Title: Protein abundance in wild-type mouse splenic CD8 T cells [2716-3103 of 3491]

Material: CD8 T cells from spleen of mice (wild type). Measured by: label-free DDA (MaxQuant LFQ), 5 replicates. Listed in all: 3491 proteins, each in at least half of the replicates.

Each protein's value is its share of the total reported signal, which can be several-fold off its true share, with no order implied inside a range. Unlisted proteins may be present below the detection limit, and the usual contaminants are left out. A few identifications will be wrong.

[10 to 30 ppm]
1810009N02Rik (Uncharacterized protein); Abcd1 (ATP-binding cassette sub-family D member 1); Abhd12 (Lysophosphatidylserine lipase ABHD12); Abhd14b (Putative protein-lysine deacylase ABHD14B); Abraxas1 (BRCA1-A complex subunit Abraxas 1); Acad10 (Acyl-CoA dehydrogenase family member 10); Acot8 (Acyl-coenzyme A thioesterase 8); Actr5 (Actin-related protein 5); Adar (Double-stranded RNA-specific adenosine deaminase); Ahcyl1 (S-adenosylhomocysteine hydrolase-like protein 1); Alkbh5 (RNA demethylase ALKBH5); Amdhd2 (N-acetylglucosamine-6-phosphate deacetylase); Anapc2 (Anaphase-promoting complex subunit 2); Ankmy2 (Ankyrin repeat and MYND domain-containing protein 2); Anxa1 (Annexin A1); Ap2s1 (AP-2 complex subunit sigma).
Arap1 (Arf-GAP with Rho-GAP domain, ANK repeat and PH domain-containing protein 1); Arb2a (Cotranscriptional regulator ARB2A); Arhgap17 (Rho GTPase-activating protein 17); Arid4a (AT-rich interactive domain-containing protein 4A); Arl2 (ADP-ribosylation factor-like protein 2); Armt1 (Damage-control phosphatase ARMT1); Asap1 (Arf-GAP with SH3 domain, ANK repeat and PH domain-containing protein 1); Atad2b (ATPase family, AAA domain-containing 2B); Ate1 (Arginyl-tRNA--protein transferase 1); Atg4b (Cysteine protease ATG4B); Atp6v1c1 (V-type proton ATPase subunit C 1); Atxn10 (Ataxin-10); Bag1 (BAG family molecular chaperone regulator 1); Bag6 (Large proline-rich protein BAG6); Baz1a (Bromodomain adjacent to zinc finger domain protein 1A); BC094435 (BC094435 protein).
Bcas2 (Pre-mRNA-splicing factor SPF27); Bcas3 (BCAS3 microtubule associated cell migration factor); Bcs1l (Mitochondrial chaperone BCS1); Bod1l (Biorientation of chromosomes in cell division protein 1-like 1); Btf3l4 (Transcription factor BTF3 homolog 4); C3 (Complement C3); Cars1 (Cysteine--tRNA ligase, cytoplasmic); Cblb (E3 ubiquitin-protein ligase CBL-B); Cbr4 (3-oxoacyl-[acyl-carrier-protein] reductase); Ccdc22 (Coiled-coil domain-containing protein 22); Ccdc25 (Coiled-coil domain-containing protein 25); Ccdc9 (Coiled-coil domain-containing protein 9); Ccnt1 (Cyclin-T1); Cd82 (CD82 antigen); Cd84 (SLAM family member 5); Cdk2 (Cyclin-dependent kinase 2).
Cdk5 (Cyclin-dependent kinase 5); Cdv3 (Protein CDV3); Cep97 (Centrosomal protein of 97 kDa); Cert1 (Ceramide transfer protein); Champ1 (Chromosome alignment-maintaining phosphoprotein 1); Chd2 (Chromodomain-helicase-DNA-binding protein 2); Chid1 (Chitinase domain-containing protein 1); Chmp1b1/Chmp1b2 (Charged multivesicular body protein 1B1); Ciao1 (Probable cytosolic iron-sulfur protein assembly protein CIAO1); Ciapin1 (Anamorsin); Clic4 (Chloride intracellular channel protein 4); Clpp (ATP-dependent Clp protease proteolytic subunit, mitochondrial); Cluh (Clustered mitochondria protein homolog); Cmss1 (Protein CMSS1); Cnn3 (Calponin-3); Cnot10 (CCR4-NOT transcription complex subunit 10).
Creg1 (Protein CREG1); Crk (Adapter molecule crk); Cryzl1 (Quinone oxidoreductase-like protein 1); Cstf2t (Cleavage stimulation factor subunit 2 tau variant); Ctdspl2 (CTD small phosphatase-like protein 2); Ctsg (Cathepsin G); Ctsh (Pro-cathepsin H); Ctsw (Cathepsin W); Dck (Deoxycytidine kinase); Dctn5 (Dynactin subunit 5); Dctn6 (Dynactin subunit 6); Ddx41 (Probable ATP-dependent RNA helicase DDX41); Ddx49 (Probable ATP-dependent RNA helicase DDX49); Ddx50 (ATP-dependent RNA helicase DDX50); Degs1 (Sphingolipid delta(4)-desaturase DES1); Dennd1c (DENN domain-containing protein 1C).
Dennd4b (DENN domain-containing protein 4B); Dera (Deoxyribose-phosphate aldolase); Dnmt3a (DNA (cytosine-5)-methyltransferase 3A); Dph1 (2-(3-amino-3-carboxypropyl)histidine synthase subunit 1); Dph5 (Diphthine methyl ester synthase); Eif4g3 (Eukaryotic translation initiation factor 4 gamma 3); Elf2 (ETS-related transcription factor Elf-2); Eml2 (Echinoderm microtubule-associated protein-like 2); Endog (Endonuclease G, mitochondrial); Entpd5 (Ectonucleoside triphosphate diphosphohydrolase 5); Ep300 (Histone acetyltransferase p300); Ercc4 (DNA repair endonuclease XPF); Ergic1 (Endoplasmic reticulum-Golgi intermediate compartment protein 1); Exoc4 (Exocyst complex component 4); Far1 (Fatty acyl-CoA reductase 1); Fbxo7 (F-box only protein 7).
Fcf1 (rRNA-processing protein FCF1 homolog); Fcho1 (F-BAR domain only protein 1); Fdx2 (Ferredoxin-2, mitochondrial); Fech (Ferrochelatase, mitochondrial); Fhip2a (FHF complex subunit HOOK interacting protein 2A); Flad1 (FAD synthase); Flot1 (Flotillin-1); Fuca1 (Tissue alpha-L-fucosidase); Gabpb2 (GA-binding protein subunit beta-2); Galnt7 (N-acetylgalactosaminyltransferase 7); Ganc (Neutral alpha-glucosidase C); Gba1 (Lysosomal acid glucosylceramidase); Gbp5 (Guanylate-binding protein 5); Gdpgp1 (GDP-D-glucose phosphorylase 1); Glul (Glutamine synthetase); Gm21992 (Predicted gene 21992).
Gm42715 (Predicted gene 42715); Gmds (GDP-mannose 4,6 dehydratase); Gnl1 (Guanine nucleotide-binding protein-like 1); Gnpat (Dihydroxyacetone phosphate acyltransferase); Gphn (Gephyrin); Gramd2b (GRAM domain-containing protein 2B); Grap (GRB2-related adapter protein); Gtf2h1 (General transcription factor IIH subunit 1); Guk1 (Guanylate kinase); H2bc18 (Histone H2B type 2-B); Haao (3-hydroxyanthranilate 3,4-dioxygenase); Hars2 (Histidine--tRNA ligase, mitochondrial); Hdac3 (Histone deacetylase 3); Hectd1 (E3 ubiquitin-protein ligase HECTD1); Helb (DNA helicase B); Hid1 (Protein HID1).
Hip1r (Huntingtin-interacting protein 1-related protein); Ifi30 (Gamma-interferon-inducible lysosomal thiol reductase); Ikbke (Inhibitor of nuclear factor kappa-B kinase subunit epsilon); Ikbkg (NF-kappa-B essential modulator); Imp3 (U3 small nucleolar ribonucleoprotein protein IMP3); Impa2 (Inositol monophosphatase 2); Ints12 (Integrator complex subunit 12); Ints2 (Integrator complex subunit 2); Ints5 (Integrator complex subunit 5); Ints8 (Integrator complex subunit 8); Ipo11 (Importin-11); Irf2 (Interferon regulatory factor 2); Isg20 (Interferon-stimulated gene 20 kDa protein); Itga2b (Integrin alpha-IIb); Itpr1 (Inositol 1,4,5-trisphosphate-gated calcium channel ITPR1); Jade2 (E3 ubiquitin-protein ligase Jade-2).
Jchain (Immunoglobulin J chain); Kcmf1 (E3 ubiquitin-protein ligase KCMF1); Kif21b (Kinesin-like protein KIF21B); Kin (DNA/RNA-binding protein KIN17); Klf13 (Krueppel-like factor 13); Kmt2d (Histone-lysine N-methyltransferase 2D); Kpna2 (Importin subunit alpha-1); Kpna6 (Importin subunit alpha-7); Kti12 (Protein KTI12 homolog); Kyat1 (Kynurenine--oxoglutarate transaminase 1); Lamp2 (Lysosome-associated membrane glycoprotein 2); Lamtor1 (Ragulator complex protein LAMTOR1); Lamtor2 (Ragulator complex protein LAMTOR2); Lef1 (Lymphoid enhancer-binding factor 1); Leng8 (Leukocyte receptor cluster member 8 homolog); Lgals3 (Galectin-3).
Lig3 (DNA ligase 3); Limd1 (LIM domain-containing protein 1); Lmf2 (Lipase maturation factor 2); LOC207685 (Ig lambda-1 chain C region); Lpcat3 (Lysophospholipid acyltransferase 5); Lrrc40 (Leucine-rich repeat-containing protein 40); LRWD1 (Leucine-rich repeat and WD repeat-containing protein 1); Map4k4 (Mitogen-activated protein kinase kinase kinase kinase 4); Mcl1 (Induced myeloid leukemia cell differentiation protein Mcl-1 homolog); Mecr (Enoyl-[acyl-carrier-protein] reductase, mitochondrial); Men1 (Menin); Mettl1 (tRNA (guanine-N(7)-)-methyltransferase); Mettl13 (eEF1A lysine and N-terminal methyltransferase); Mettl16 (RNA N(6)-adenosine-methyltransferase METTL16); Micos13 (MICOS complex subunit MIC13); Mios (GATOR2 complex protein MIOS).
Mlycd (Malonyl-CoA decarboxylase, mitochondrial); Mpc2 (Mitochondrial pyruvate carrier 2); Mphosph6 (M-phase phosphoprotein 6); Mrpl9 (Large ribosomal subunit protein bL9m); Mrps2 (Small ribosomal subunit protein uS2m); Mrps22 (Small ribosomal subunit protein mS22); Mrps35 (Small ribosomal subunit protein mS35); Msh3 (DNA mismatch repair protein Msh3); Mtmr12 (Myotubularin-related protein 12); Mtmr6 (Phosphatidylinositol-3,5-bisphosphate 3-phosphatase MTMR6); Mtx2 (Metaxin-2); Mvd (Diphosphomevalonate decarboxylase); Mydgf (Myeloid-derived growth factor); Myef2 (Myelin expression factor 2); Nab2 (NGFI-A-binding protein 2); Napa (Alpha-soluble NSF attachment protein).
Ncoa3 (Nuclear receptor coactivator 3); Ncstn (Nicastrin); Ndc1 (Nucleoporin NDC1); Ndufa7 (NADH dehydrogenase [ubiquinone] 1 alpha subcomplex subunit 7); Ndufaf3 (NADH dehydrogenase [ubiquinone] 1 alpha subcomplex assembly factor 3); Ndufb8 (NADH dehydrogenase [ubiquinone] 1 beta subcomplex subunit 8, mitochondrial); Ndufb9 (NADH dehydrogenase [ubiquinone] 1 beta subcomplex subunit 9); Nedd1 (Protein NEDD1); Nemf (Ribosome quality control complex subunit NEMF); Nfatc1 (Nuclear factor of activated T-cells, cytoplasmic 1); Nfatc3 (Nuclear factor of activated T-cells, cytoplasmic 3); Niban1 (Protein Niban 1); Nob1 (RNA-binding protein NOB1); Npc1 (NPC intracellular cholesterol transporter 1); Nqo2 (Ribosyldihydronicotinamide dehydrogenase [quinone]); Nsa2 (Ribosome biogenesis protein NSA2 homolog).
Nt5e (5'-nucleotidase); Ntpcr (Cancer-related nucleoside-triphosphatase homolog); Nubp1 (Cytosolic Fe-S cluster assembly factor NUBP1); Nudcd2 (NudC domain-containing protein 2); Nudt14 (Uridine diphosphate glucose pyrophosphatase NUDT14); Nudt16 (U8 snoRNA-decapping enzyme); Nup58 (Nucleoporin p58/p45); Osbpl9 (Oxysterol-binding protein-related protein 9); Otud4 (OTU domain-containing protein 4); Pabpc4 (Polyadenylate-binding protein); Pacsin2 (Protein kinase C and casein kinase substrate in neurons protein 2); Pag1 (Phosphoprotein associated with glycosphingolipid-enriched microdomains 1); Pank2 (Pantothenate kinase 2, mitochondrial); Paox (Peroxisomal N(1)-acetyl-spermine/spermidine oxidase); Parg (Poly(ADP-ribose) glycohydrolase); Pcnt (Pericentrin).
Pdcd2 (Programmed cell death protein 2); Pde3b (cGMP-inhibited 3',5'-cyclic phosphodiesterase 3B); Pef1 (Peflin); Phf14 (PHD finger protein 14); Phf8 (Histone lysine demethylase PHF8); Pi4ka (Phosphatidylinositol 4-kinase alpha); Pigw (Glucosaminyl-phosphatidylinositol-acyltransferase PIGW); Plbd2 (Putative phospholipase B-like 2); Plcg2 (1-phosphatidylinositol 4,5-bisphosphate phosphodiesterase gamma-2); Plcl2 (Inactive phospholipase C-like protein 2); Pola1 (DNA polymerase alpha catalytic subunit); Polr1b (DNA-directed RNA polymerase I subunit RPA2); Polr1e (DNA-directed RNA polymerase I subunit RPA49); Polr1h (DNA-directed RNA polymerase I subunit RPA12); Pom121 (Nuclear envelope pore membrane protein POM 121); Ppp2r1b (Serine/threonine-protein phosphatase 2A 65 kDa regulatory subunit A beta isoform).
Ppp2r5c (Serine/threonine-protein phosphatase 2A 56 kDa regulatory subunit gamma isoform); Pptc7 (Protein phosphatase PTC7 homolog); Praf2 (PRA1 family protein 2); Prim1 (DNA primase small subunit); Prim2 (DNA primase large subunit); Prkaca (cAMP-dependent protein kinase catalytic subunit alpha); Prorsd1 (Prolyl-tRNA synthetase associated domain-containing protein 1); Prrc1 (Protein PRRC1); Prune1 (Exopolyphosphatase PRUNE1); Psmg3 (Proteasome assembly chaperone 3); Ptges2 (Prostaglandin E synthase 2); Ptgr2 (Prostaglandin reductase 2); Qtrt2 (Queuine tRNA-ribosyltransferase accessory subunit 2); Rab3gap1 (Rab3 GTPase-activating protein catalytic subunit); Rabgap1 (Rab GTPase-activating protein 1); Ranbp9 (Ran-binding protein 9).
Rap2c (Ras-related protein Rap-2c); Rbbp9 (Serine hydrolase RBBP9); Rbm33 (RNA-binding protein 33); Rcor1 (REST corepressor 1); Rdh11 (Retinol dehydrogenase 11); Rel (Proto-oncogene c-Rel); Rfc5 (Replication factor C subunit 5); Rhof (Rho-related GTP-binding protein RhoF); Rif1 (Telomere-associated protein RIF1); Rnaseh2c (Ribonuclease H2 subunit C); Rnf31 (E3 ubiquitin-protein ligase RNF31); Rock2 (Rho-associated protein kinase 2); Rpusd2 (Pseudouridylate synthase RPUSD2); Rrp15 (RRP15-like protein); Rsbn1 (Lysine-specific demethylase 9); Rtf2 (Replication termination factor 2).
Rtn3 (Reticulon-3); Rwdd1 (RWD domain-containing protein 1); S100a9 (Protein S100-A9); Sap30bp (SAP30-binding protein); Scaf11 (SR-related CTD-associated factor 11); Sec11c (Signal peptidase complex catalytic subunit SEC11C); Sema4a (Semaphorin-4A); Senp1 (Sentrin-specific protease 1); Senp3 (Sentrin-specific protease 3); Serpina3k (Serine protease inhibitor A3K); Setx (Probable helicase senataxin); Sgpp1 (Sphingosine-1-phosphate phosphatase 1); Sh2d2a (SH2 domain-containing protein 2A); Slc1a5 (Neutral amino acid transporter B(0)); Slc25a10 (Mitochondrial dicarboxylate carrier); Slc25a24 (Mitochondrial adenyl nucleotide antiporter SLC25A24).
Slc7a5 (Large neutral amino acids transporter small subunit 1); Slu7 (Pre-mRNA-splicing factor SLU7); Smad4 (Mothers against decapentaplegic homolog 4); Smg8 (Nonsense-mediated mRNA decay factor SMG8); Snap23 (Synaptosomal-associated protein 23); Snrnp27 (U4/U6.U5 small nuclear ribonucleoprotein 27 kDa protein); Snrpc (U1 small nuclear ribonucleoprotein C); Snx17 (Sorting nexin-17); Sorl1 (Sortilin-related receptor); Spag9 (C-Jun-amino-terminal kinase-interacting protein 4); Sphk2 (Sphingosine kinase 2); Spout1 (28S rRNA (uridine-N(3))-methyltransferase); Sptlc1 (Serine palmitoyltransferase 1); Sqor (Sulfide:quinone oxidoreductase, mitochondrial); Sqstm1 (Sequestosome-1); Srp14 (Signal recognition particle 14 kDa protein).
Stat2 (Signal transducer and activator of transcription 2); Stxbp3 (Syntaxin-binding protein 3); Suds3 (Sin3 histone deacetylase corepressor complex component SDS3); Taf5 (Transcription initiation factor TFIID subunit 5); Tango2 (Transport and Golgi organization 2 homolog); Tbc1d17 (TBC1 domain family member 17); Tbc1d2b (TBC1 domain family member 2B); Tbp/Tbpl2 (TATA-box-binding protein); Tbrg4 (FAST kinase domain-containing protein 4); Tex264 (Testis-expressed protein 264 homolog); Thap11 (THAP domain-containing protein 11); Thg1l (Probable tRNA(His) guanylyltransferase); Thoc3 (THO complex subunit 3); Tia1 (Cytotoxic granule associated RNA binding protein TIA1); Tmco1 (Calcium load-activated calcium channel); Tmem160 (Transmembrane protein 160).
Tnfaip8l2 (Tumor necrosis factor alpha-induced protein 8-like protein 2); Tp53rkb (EKC/KEOPS complex subunit Tp53rkb); Tprg1l (Tumor protein p63-regulated gene 1-like protein); Tpte (Tyrosine phosphatase isoform C); Trp53i11 (Tumor protein p53-inducible protein 11); Trpv2 (Transient receptor potential cation channel subfamily V member 2); Ttc1 (Tetratricopeptide repeat protein 1); Tubgcp3 (Gamma-tubulin complex component 3); Txndc12 (Thioredoxin domain-containing protein 12); Ubfd1 (Ubiquitin domain-containing protein UBFD1); Ubl5 (Ubiquitin-like protein 5); Ubp1 (Upstream-binding protein 1); Ubqln4 (Ubiquilin-4); Ubr7 (Putative E3 ubiquitin-protein ligase UBR7); Uimc1 (BRCA1-A complex subunit RAP80); Uqcr10 (Cytochrome b-c1 complex subunit 9).
Vezf1 (Vascular endothelial zinc finger 1); Vipas39 (Spermatogenesis-defective protein 39 homolog); Vmp1 (Vacuole membrane protein 1); Vrk2 (Serine/threonine-protein kinase VRK2); Vta1 (Vacuolar protein sorting-associated protein VTA1 homolog); Wdr48 (WD repeat-containing protein 48); Wdr6 (tRNA (34-2'-O)-methyltransferase regulator WDR6); Wdr76 (WD repeat-containing protein 76); Wipf1 (WAS/WASL-interacting protein family member 1); Wiz (Protein Wiz); Wrnip1 (ATPase WRNIP1); Xpot (Exportin-T); Xrcc1 (DNA repair protein XRCC1); Yipf5 (Protein YIPF5); Ythdf1 (YTH domain-containing family protein 1); Zdhhc20 (Palmitoyltransferase ZDHHC20).
Zhx2 (Zinc fingers and homeoboxes protein 2); Zmiz2 (Zinc finger MIZ domain-containing protein 2); Znf592 (Zinc finger protein 592); Znf865 (Zinc finger protein 865); Zzef1 (Zinc finger ZZ-type and EF-hand domain-containing protein 1).

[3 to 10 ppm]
Abcd3 (ATP-binding cassette sub-family D member 3); Aldh7a1 (Alpha-aminoadipic semialdehyde dehydrogenase); Ccnh (Cyclin-H); Cops8 (COP9 signalosome complex subunit 8); Ddx20 (Probable ATP-dependent RNA helicase DDX20); Dhrs7b (Dehydrogenase/reductase SDR family member 7B); Dyrk1a (Dual specificity tyrosine-phosphorylation-regulated kinase 1A); Eif2b2 (Translation initiation factor eIF2B subunit beta); Fntb (Protein farnesyltransferase subunit beta); Grsf1 (G-rich sequence factor 1); Gtf2h4 (General transcription factor IIH subunit 4); Gzmb (Granzyme B(G,H)); Hs1bp3 (HCLS1-binding protein 3); Maip1 (m-AAA protease-interacting protein 1, mitochondrial); Man1a1 (Mannosyl-oligosaccharide 1,2-alpha-mannosidase IA); Nsmaf (Protein FAN).
Nsrp1 (Nuclear speckle splicing regulatory protein 1); Nxn (Nucleoredoxin); Phf1 (PHD finger protein 1); Pin4 (Peptidyl-prolyl cis-trans isomerase NIMA-interacting 4); Pla2g15 (Lysosomal phospholipase A and acyltransferase); Prrc2a (Protein PRRC2A); Pts (6-pyruvoyl tetrahydrobiopterin synthase); Shc1 (SHC-transforming protein 1); Slc2a3 (Solute carrier family 2, facilitated glucose transporter member 3); Sp2 (Transcription factor Sp2); Synj1 (Synaptojanin-1); Taf1 (Transcription initiation factor TFIID subunit 1); Ttf1 (Transcription termination factor 1); Ubap2 (Ubiquitin-associated protein 2); Uprt (Uracil phosphoribosyltransferase homolog).